## CD59 molecule (CD59 blood group) (cd59) in Danio rerio

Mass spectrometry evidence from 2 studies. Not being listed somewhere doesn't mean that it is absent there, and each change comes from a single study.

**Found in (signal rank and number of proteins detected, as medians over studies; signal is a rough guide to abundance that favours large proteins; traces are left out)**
  medulla oblongata; no. 10 of 580 (1 study)
  tectum and habenula; no. 15 of 720 (1 study)
  telencephalon; no. 43 of 700 (1 study)

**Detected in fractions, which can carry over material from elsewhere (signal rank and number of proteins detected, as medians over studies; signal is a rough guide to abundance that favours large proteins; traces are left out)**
  brain, myelin; no. 2 of 480 (1 study)